# Vaccinia virus VACWR085 Assembly protein G7

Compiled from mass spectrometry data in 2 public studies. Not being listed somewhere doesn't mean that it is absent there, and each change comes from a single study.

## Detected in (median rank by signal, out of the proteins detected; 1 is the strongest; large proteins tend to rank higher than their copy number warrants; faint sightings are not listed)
• HFFF-TERT fibroblasts (Homo sapiens with Vaccinia virus) | rank 120 of 7200 (1 study)

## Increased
• human HFFF-TERT fibroblasts; vaccinia virus 4 h vs 18 h mock: 1.5-fold (n=3)
• human HFFF-TERT fibroblasts; vaccinia virus 6 h vs 18 h mock: 3.9-fold (n=3)
• human HFFF-TERT fibroblasts; vaccinia virus 8 h vs 18 h mock: 12-fold (n=3)
• human HFFF-TERT fibroblasts; vaccinia virus 12 h vs 18 h mock: 30-fold (n=3); this study has 3 more such comparisons
• human PANC-1 pancreatic carcinoma cells; vvDD-IL15 vaccinia virus infection vs mock: 6.9-fold (n=4)
• human PANC-1 pancreatic carcinoma cells; vvDD-IL2 vaccinia virus infection vs mock: 4.9-fold (n=4)

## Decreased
• human HFFF-TERT fibroblasts; MG132 (from 2 h after infection) vs no MG132, in vaccinia virus infection at 12 h: 3.7-fold (n=3)

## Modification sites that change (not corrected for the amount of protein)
• S229 phosphorylation (P68716): human PANC-1 pancreatic carcinoma cells; vvDD-IL2 vaccinia virus infection vs mock: 5.9-fold higher (n=4)
• S256 phosphorylation (P68716): human PANC-1 pancreatic carcinoma cells; vvDD-IL2 vaccinia virus infection vs mock: 3.8-fold higher (n=4)
• S261 phosphorylation (P68716): human PANC-1 pancreatic carcinoma cells; vvDD-IL2 vaccinia virus infection vs mock: 3.5-fold higher (n=4)
• S290 phosphorylation (P68716): human PANC-1 pancreatic carcinoma cells; vvDD-IL2 vaccinia virus infection vs mock: 2.2-fold higher (n=4)
• S294 phosphorylation (P68716): human PANC-1 pancreatic carcinoma cells; vvDD-IL2 vaccinia virus infection vs mock: 3.6-fold higher (n=4)
• S305 phosphorylation (P68716): human PANC-1 pancreatic carcinoma cells; vvDD-IL2 vaccinia virus infection vs mock: 3.1-fold higher (n=4)
• S361 phosphorylation (P68716): human PANC-1 pancreatic carcinoma cells; vvDD-IL2 vaccinia virus infection vs mock: 2.8-fold higher (n=4)
• T289 phosphorylation (P68716): human PANC-1 pancreatic carcinoma cells; vvDD-IL2 vaccinia virus infection vs mock: 1.7-fold higher (n=4)
• T308 phosphorylation (P68716): human PANC-1 pancreatic carcinoma cells; vvDD-IL2 vaccinia virus infection vs mock: 2-fold higher (n=4)
• T312 phosphorylation (P68716): human PANC-1 pancreatic carcinoma cells; vvDD-IL2 vaccinia virus infection vs mock: 1.9-fold higher (n=4)